PURA-EGFP versus EGFP pull-downs from uninfected human Jurkat T cells

PURA (Pur-alpha) is a single-stranded DNA- and RNA-binding protein. Here, EGFP-tagged PURA or EGFP alone was expressed from an inducible site in Jurkat T cells, and the mock-infected cells were lysed and pulled down with a GFP nanobody resin to find proteins that co-purify with PURA.

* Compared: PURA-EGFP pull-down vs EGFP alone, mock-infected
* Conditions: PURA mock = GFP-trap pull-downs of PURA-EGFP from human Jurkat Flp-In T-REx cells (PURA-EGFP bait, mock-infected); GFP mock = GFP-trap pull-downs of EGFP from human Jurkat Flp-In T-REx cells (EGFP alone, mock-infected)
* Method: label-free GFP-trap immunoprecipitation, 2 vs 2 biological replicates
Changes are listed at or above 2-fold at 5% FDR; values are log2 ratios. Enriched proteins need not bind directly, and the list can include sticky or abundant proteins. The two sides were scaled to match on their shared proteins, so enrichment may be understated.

Of 9 proteins tested, 1 was enriched.

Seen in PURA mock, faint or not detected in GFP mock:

| gene | description | replicates detected |
| --- | --- | --- |
| PURA | Transcriptional activator protein Pur-alpha | 2/2 |

The bait PURA is found in the PURA pull-downs and not in the EGFP controls. Few co-purifying proteins were measured consistently enough in these samples to be tested, and with two replicates per group the comparison has little power.